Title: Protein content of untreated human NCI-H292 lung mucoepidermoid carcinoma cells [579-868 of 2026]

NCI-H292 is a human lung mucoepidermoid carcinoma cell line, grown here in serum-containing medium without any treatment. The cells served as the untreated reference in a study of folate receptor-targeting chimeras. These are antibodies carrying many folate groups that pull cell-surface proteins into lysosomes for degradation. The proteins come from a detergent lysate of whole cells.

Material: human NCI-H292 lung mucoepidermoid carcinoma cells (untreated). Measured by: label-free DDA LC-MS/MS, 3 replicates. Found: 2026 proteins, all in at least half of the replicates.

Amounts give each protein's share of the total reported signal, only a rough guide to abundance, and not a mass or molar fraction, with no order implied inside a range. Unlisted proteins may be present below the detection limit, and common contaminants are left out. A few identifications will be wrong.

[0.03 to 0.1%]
* ACAA1 3-ketoacyl-CoA thiolase, peroxisomal
* ACTR2 Actin-related protein 2
* ARF4 ADP-ribosylation factor 4
* COX7A2 Cytochrome c oxidase subunit 7A2, mitochondrial
* CUTA Protein CutA
* DCTPP1 dCTP pyrophosphatase 1
* DDX1 ATP-dependent RNA helicase DDX1
* EIF3D Eukaryotic translation initiation factor 3 subunit D
* GLUL Glutamine synthetase
* GNAI2 Guanine nucleotide-binding protein G(i) subunit alpha-2
* H1-5 Histone H1.5
* HDLBP Vigilin
* MCM6 DNA replication licensing factor MCM6
* NAP1L1 Nucleosome assembly protein 1-like 1
* NDUFA13 NADH dehydrogenase [ubiquinone] 1 alpha subcomplex subunit 13
* NUDT5 ADP-sugar pyrophosphatase
* PDCD10 Programmed cell death protein 10
* PDLIM1 PDZ and LIM domain protein 1
* PDXK Pyridoxal kinase
* PGD 6-phosphogluconate dehydrogenase, decarboxylating
* PKP3 Plakophilin-3
* PPT1 Palmitoyl-protein thioesterase 1
* PSMD6 26S proteasome non-ATPase regulatory subunit 6
* PYGL Glycogen phosphorylase, liver form
* RALA Ras-related protein Ral-A
* RPL13A Large ribosomal subunit protein uL13
* RPRD1B Regulation of nuclear pre-mRNA domain-containing protein 1B
* RPS17 Small ribosomal subunit protein eS17
* SEPTIN7 Septin-7
* SF3A1 Splicing factor 3A subunit 1
* SF3B1 Splicing factor 3B subunit 1
* SFPQ Splicing factor, proline- and glutamine-rich
* SNRPD1 Small nuclear ribonucleoprotein Sm D1
* SNRPD2 Small nuclear ribonucleoprotein Sm D2
* SOD2 Superoxide dismutase [Mn], mitochondrial
* SRSF1 Serine/arginine-rich splicing factor 1
* SRSF3 Serine/arginine-rich splicing factor 3
* TM9SF4 Transmembrane 9 superfamily member 4
* TOMM70 Mitochondrial import receptor subunit TOM70
* UCHL1 Ubiquitin carboxyl-terminal hydrolase isozyme L1

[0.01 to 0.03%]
* ABRACL Costars family protein ABRACL
* ACACA Acetyl-CoA carboxylase 1
* ACADM Medium-chain specific acyl-CoA dehydrogenase, mitochondrial
* ACADS Short-chain specific acyl-CoA dehydrogenase, mitochondrial
* ACO1 Cytoplasmic aconitate hydratase
* ACSL1 Long-chain-fatty-acid--CoA ligase 1
* ADH5 Alcohol dehydrogenase class-3
* ADSS2 Adenylosuccinate synthetase isozyme 2
* AGPS Alkyldihydroxyacetonephosphate synthase, peroxisomal
* AHSA1 Activator of 90 kDa heat shock protein ATPase homolog 1
* AIMP1 Aminoacyl tRNA synthase complex-interacting multifunctional protein 1
* AIMP2 Aminoacyl tRNA synthase complex-interacting multifunctional protein 2
* AIP AH receptor-interacting protein
* AK4 Adenylate kinase 4, mitochondrial
* AKR1A1 Aldo-keto reductase family 1 member A1
* AKR1B1 Aldo-keto reductase family 1 member B1
* ALDH16A1 Aldehyde dehydrogenase family 16 member A1
* ALDH1A3 Retinaldehyde dehydrogenase 3
* ALDH1B1 Aldehyde dehydrogenase X, mitochondrial
* ALDH5A1 Succinate-semialdehyde dehydrogenase, mitochondrial
* ALDH6A1 Methylmalonate-semialdehyde/malonate-semialdehyde dehydrogenase [acylating], mitochondrial
* ALYREF THO complex subunit 4
* ANP32A Acidic leucine-rich nuclear phosphoprotein 32 family member A
* ANP32E Acidic leucine-rich nuclear phosphoprotein 32 family member E
* AP1M2 AP-1 complex subunit mu-2
* AP2A1 AP-2 complex subunit alpha-1
* AP2B1 AP-2 complex subunit beta
* APEH Acylamino-acid-releasing enzyme
* ARPC1B Actin-related protein 2/3 complex subunit 1B
* ARPC3 Actin-related protein 2/3 complex subunit 3
* ARPC5L Actin-related protein 2/3 complex subunit 5-like protein
* ATP1B3 Sodium/potassium-transporting ATPase subunit beta-3
* ATP5MG ATP synthase F(0) complex subunit g, mitochondrial
* ATP6V1A V-type proton ATPase catalytic subunit A
* ATXN10 Ataxin-10
* B4DLN1 Mitochondrial dicarboxylate carrier
* B4GALT1 Beta-1,4-galactosyltransferase 1
* BAG3 BAG family molecular chaperone regulator 3
* BAG6 Large proline-rich protein BAG6
* BLVRB Flavin reductase (NADPH)
* BUB3 Mitotic checkpoint protein BUB3
* CALU Calumenin
* CAPG Macrophage-capping protein
* CAPN2 Calpain-2 catalytic subunit
* CAPZA1 F-actin-capping protein subunit alpha-1
* CARS1 Cysteine--tRNA ligase, cytoplasmic
* CCAR2 Cell cycle and apoptosis regulator protein 2
* CD44 CD44 antigen
* CDC42 Cell division control protein 42 homolog
* CLPP ATP-dependent Clp protease proteolytic subunit, mitochondrial
* CLPX ATP-dependent clpX-like chaperone, mitochondrial
* CLUH Clustered mitochondria protein homolog
* CMBL Carboxymethylenebutenolidase homolog
* COX5A Cytochrome c oxidase subunit 5A, mitochondrial
* COX6B1 Cytochrome c oxidase subunit 6B1
* CPOX Oxygen-dependent coproporphyrinogen-III oxidase, mitochondrial
* CSTB Cystatin-B
* CTSB Cathepsin B
* CYB5A Cytochrome b5
* CYB5B Cytochrome b5 type B
* CYB5R3 NADH-cytochrome b5 reductase 3
* CYC1 Cytochrome c1, heme protein, mitochondrial
* DAD1 Dolichyl-diphosphooligosaccharide--protein glycosyltransferase subunit DAD1
* DBI Acyl-CoA-binding protein
* DDX46 Probable ATP-dependent RNA helicase DDX46
* DDX6 Probable ATP-dependent RNA helicase DDX6
* DIAPH1 Protein diaphanous homolog 1
* DNAAF5 Dynein axonemal assembly factor 5
* DNAJB1 DnaJ homolog subfamily B member 1
* DNPEP Aspartyl aminopeptidase
* DNPH1 5-hydroxymethyl-dUMP N-hydrolase
* DPP3 Dipeptidyl peptidase 3
* ECI2 Enoyl-CoA delta isomerase 2
* EFTUD2 116 kDa U5 small nuclear ribonucleoprotein component
* EIF3F Eukaryotic translation initiation factor 3 subunit F
* EIF3G Eukaryotic translation initiation factor 3 subunit G
* EIF3I Eukaryotic translation initiation factor 3 subunit I
* EIF3K Eukaryotic translation initiation factor 3 subunit K
* EIF3L Eukaryotic translation initiation factor 3 subunit L
* EIF4G2 Eukaryotic translation initiation factor 4 gamma 2
* ERGIC1 Endoplasmic reticulum-Golgi intermediate compartment protein 1
* ERO1A ERO1-like protein alpha
* FAM162A Protein FAM162A
* FLII Protein flightless-1 homolog
* GATD3 Glutamine amidotransferase-like class 1 domain-containing protein 3, mitochondrial
* GBA1 Lysosomal acid glucosylceramidase
* GBE1 1,4-alpha-glucan-branching enzyme
* GET3 ATPase GET3
* GFM1 Elongation factor G, mitochondrial
* GFPT1 Glutamine--fructose-6-phosphate aminotransferase [isomerizing] 1
* GLOD4 Glyoxalase domain-containing protein 4
* GLRX3 Glutaredoxin-3
* GMPS GMP synthase [glutamine-hydrolyzing]
* GNAI3 Guanine nucleotide-binding protein G(i) subunit alpha-3
* GNAS Guanine nucleotide-binding protein G(s) subunit alpha isoforms XLas
* GNS N-acetylglucosamine-6-sulfatase
* GRHPR Glyoxylate reductase/hydroxypyruvate reductase
* GSDME Gasdermin-E
* HAT1 Histone acetyltransferase type B catalytic subunit
* HDGF Hepatoma-derived growth factor
* HINT1 Adenosine 5'-monophosphoramidase HINT1
* HLA-A HLA class I histocompatibility antigen, A alpha chain
* HNRNPH2 Heterogeneous nuclear ribonucleoprotein H2
* HNRNPL Heterogeneous nuclear ribonucleoprotein L
* HNRNPUL1 Heterogeneous nuclear ribonucleoprotein U-like protein 1
* HPRT1 Hypoxanthine-guanine phosphoribosyltransferase
* HRAS GTPase HRas
* HSDL2 Hydroxysteroid dehydrogenase-like protein 2
* HSPBP1 Hsp70-binding protein 1
* IDE Insulin-degrading enzyme
* INF2 Inverted formin-2
* IRF6 Interferon regulatory factor 6
* ITGA3 Integrin alpha-3
* KTN1 Kinectin
* LARS2 Leucine--tRNA ligase, mitochondrial
* LASP1 LIM and SH3 domain protein 1
* LMNA Prelamin-A/C
* MAP4 Microtubule-associated protein 4
* MAPRE1 Microtubule-associated protein RP/EB family member 1
* MARCKS Myristoylated alanine-rich C-kinase substrate
* MATR3 Matrin-3
* MCM4 DNA replication licensing factor MCM4
* MGST1 Microsomal glutathione S-transferase 1
* MRE11 Double-strand break repair protein MRE11
* MRPL19 Large ribosomal subunit protein bL19m
* MRPL37 Large ribosomal subunit protein mL37
* MRPL38 Large ribosomal subunit protein mL38
* MRPL4 Large ribosomal subunit protein uL4m
* MRPL44 Large ribosomal subunit protein mL44
* MRPS34 Small ribosomal subunit protein mS34
* MSLN Mesothelin
* MSN Moesin
* MTCH2 Mitochondrial carrier homolog 2
* MTHFD1L Monofunctional C1-tetrahydrofolate synthase, mitochondrial
* MYH10 Myosin-10
* NADK2 NAD kinase 2, mitochondrial
* NAP1L4 Nucleosome assembly protein 1-like 4
* NAT10 RNA cytidine acetyltransferase
* NDUFA9 NADH dehydrogenase [ubiquinone] 1 alpha subcomplex subunit 9, mitochondrial
* NDUFS2 NADH dehydrogenase [ubiquinone] iron-sulfur protein 2, mitochondrial
* NIT2 Omega-amidase NIT2
* NME2 Nucleoside diphosphate kinase B
* NOMO3/NOMO2 BOS complex subunit NOMO3
* NONO Non-POU domain-containing octamer-binding protein
* NSDHL Sterol-4-alpha-carboxylate 3-dehydrogenase, decarboxylating
* NUP155 Nuclear pore complex protein Nup155
* NUP93 Nuclear pore complex protein Nup93
* OLA1 Obg-like ATPase 1
* OPA1 Dynamin-like GTPase OPA1, mitochondrial
* PABPC4 Polyadenylate-binding protein 4
* PAFAH1B3 Platelet-activating factor acetylhydrolase IB subunit alpha1
* PCCB Propionyl-CoA carboxylase beta chain, mitochondrial
* PCYOX1 Prenylcysteine oxidase 1
* PDS5A Sister chromatid cohesion protein PDS5 homolog A
* PITRM1 Presequence protease, mitochondrial
* PPM1G Protein phosphatase 1G
* PPME1 Protein phosphatase methylesterase 1
* PPP1CA Serine/threonine-protein phosphatase PP1-alpha catalytic subunit
* PROM2 Prominin-2
* PSMA2 Proteasome subunit alpha type-2
* PSMB3 Proteasome subunit beta type-3
* PSMB4 Proteasome subunit beta type-4
* PSMD12 26S proteasome non-ATPase regulatory subunit 12
* PSMD14 26S proteasome non-ATPase regulatory subunit 14
* PSMD7 26S proteasome non-ATPase regulatory subunit 7
* PTGES2 Prostaglandin E synthase 2
* PTGFRN Prostaglandin F2 receptor negative regulator
* RAB10 Ras-related protein Rab-10
* RAB33B Ras-related protein Rab-33B
* RAC1 Ras-related C3 botulinum toxin substrate 1
* RAD50 DNA repair protein RAD50
* RANBP2 E3 SUMO-protein ligase RanBP2
* RAP2B Ras-related protein Rap-2b
* RAVER1 Ribonucleoprotein PTB-binding 1
* RBM39 RNA-binding protein 39
* RBMX RNA-binding motif protein, X chromosome
* RCC2 Protein RCC2
* RDH11 Retinol dehydrogenase 11
* RO60 RNA-binding protein RO60
* RPL17 Large ribosomal subunit protein uL22
* RPL19 Large ribosomal subunit protein eL19
* RPL22 Large ribosomal subunit protein eL22
* RPL23A Large ribosomal subunit protein uL23
* RPL24 Large ribosomal subunit protein eL24
* RPS24 Small ribosomal subunit protein eS24
* RPS26 Small ribosomal subunit protein eS26
* RRBP1 Ribosome-binding protein 1
* RRM1 Ribonucleoside-diphosphate reductase large subunit
* RTCB RNA-splicing ligase RtcB homolog
* RTN4 Reticulon-4
* SACM1L Phosphatidylinositol-3-phosphatase SAC1
* SAE1 SUMO-activating enzyme subunit 1
* SART3 Spliceosome associated factor 3, U4/U6 recycling protein
* SCARB2 Lysosome membrane protein 2
* SCPEP1 Retinoid-inducible serine carboxypeptidase
* SEC11A Signal peptidase complex catalytic subunit SEC11A
* SERBP1 SERPINE1 mRNA-binding protein 1
* SERPINB9 Serpin B9
* SF3B2 Splicing factor 3B subunit 2
* SFN 14-3-3 protein sigma
* SLC1A3 Excitatory amino acid transporter 1
* SLC1A5 Neutral amino acid transporter B(0)
* SLC2A1 Solute carrier family 2, facilitated glucose transporter member 1
* SNRPA1 U2 small nuclear ribonucleoprotein A'
* SNRPD3 Small nuclear ribonucleoprotein Sm D3
* SNX1 Sorting nexin-1
* SNX3 Sorting nexin-3
* SPR Sepiapterin reductase
* SPTAN1 Spectrin alpha chain, non-erythrocytic 1
* SRPRB Signal recognition particle receptor subunit beta
* SRSF7 Serine/arginine-rich splicing factor 7
* SSH3 Protein phosphatase Slingshot homolog 3
* SSR1 Translocon-associated protein subunit alpha
* SSR4 Translocon-associated protein subunit delta
* ST13 Hsc70-interacting protein
* STK24 Serine/threonine-protein kinase 24
* SUCLA2 Succinate--CoA ligase [ADP-forming] subunit beta, mitochondrial
* SUMF2 Inactive C-alpha-formylglycine-generating enzyme 2
* SUMO1 Small ubiquitin-related modifier 1
* TIMM44 Mitochondrial import inner membrane translocase subunit TIM44
* TIMM50 Mitochondrial import inner membrane translocase subunit TIM50
* TKFC Triokinase/FMN cyclase
* TM9SF2 Transmembrane 9 superfamily member 2
* TM9SF3 Transmembrane 9 superfamily member 3
* TMED10 Transmembrane emp24 domain-containing protein 10
* TMEM33 Transmembrane protein 33
* TNPO1 Transportin-1
* TOR1AIP1 Torsin-1A-interacting protein 1
* TSFM Elongation factor Ts, mitochondrial
* TSN Translin
* TUBA1C Tubulin alpha-1C chain
* TUBA4A Tubulin alpha-4A chain
* TXNDC12 Thioredoxin domain-containing protein 12
* U2AF2 Splicing factor U2AF 65 kDa subunit
* UBA6 Ubiquitin-like modifier-activating enzyme 6
* UBE2D3/UBE2D2 Ubiquitin-conjugating enzyme E2 D3
* UBE2I SUMO-conjugating enzyme UBC9
* UBE2L3 Ubiquitin-conjugating enzyme E2 L3
* UBE2M NEDD8-conjugating enzyme Ubc12
* UGGT1 UDP-glucose:glycoprotein glucosyltransferase 1
* UGP2 UTP--glucose-1-phosphate uridylyltransferase
* UMPS Uridine 5'-monophosphate synthase
* UPF1 Regulator of nonsense transcripts 1
* USP14 Ubiquitin carboxyl-terminal hydrolase 14
* USP7 Ubiquitin carboxyl-terminal hydrolase 7
* USP9X Ubiquitin carboxyl-terminal hydrolase 9X
* VAPA Vesicle-associated membrane protein-associated protein A
* VPS29 Vacuolar protein sorting-associated protein 29
* WDR1 WD repeat-containing protein 1
* ZFR Zinc finger RNA-binding protein